## TLR6 Toll-like receptor 6 in Homo sapiens

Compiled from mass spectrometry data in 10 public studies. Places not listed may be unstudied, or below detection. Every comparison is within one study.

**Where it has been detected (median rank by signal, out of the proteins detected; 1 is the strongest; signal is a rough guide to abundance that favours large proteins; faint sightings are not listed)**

- heart left ventricle  #2500 of 5500 (1 study)
- blood neutrophils  #3100 of 5000 (1 study)
- iPSC-derived macrophages  #6200 of 9100 (1 study)

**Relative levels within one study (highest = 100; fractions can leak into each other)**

- EBV B lymphoblastoid cells cell surface 100, REH cells cell surface 49, SUP-B15 cells cell surface 41, BEL-1 cells cell surface 24, down to SEM cells cell surface 21
- CCRF-SB cells 100, COG-LL-356h cells 91, MN-60 cells 74, MHH-CALL-2 cells 65, down to MOLT-4 cells 12

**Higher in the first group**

- human A431 epidermoid carcinoma cells | gefitinib (48 h) vs untreated, both with control siRNA | 1.6x (n=3)
- human MP41 uveal melanoma cells expressing Cas9 with a doxycycline-inducible CDS2 sgRNA | doxycycline-induced CDS2 knockout vs DMSO vehicle | 1.4x (n=3)
- PMA-differentiated human THP-1 macrophages | MVA infection (12 h) vs mock-infected (12 h) | 1.4x (n=2)
- PMA-differentiated human THP-1 macrophages | MVA infection with cytosine arabinoside (12 h) vs mock-infected (12 h) | 1.3x (n=2)

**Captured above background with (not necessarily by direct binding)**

- streptavidin pull-downs of surface proximity-biotinylated proteins from human BLM melanoma cells | anti-PD-L1 proximity biotinylation pull-down vs IgG1 isotype control | 5.2x (n=3)

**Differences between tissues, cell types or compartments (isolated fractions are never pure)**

- washed milk fat globules from human breast milk | milk fat globule membrane fraction vs intact milk fat globules | 5x higher (n=12)
- Homo sapiens cell surface | RS4;11 B-ALL cells vs EBV B lymphoblastoid cells | quantified only in EBV B cells (n=3)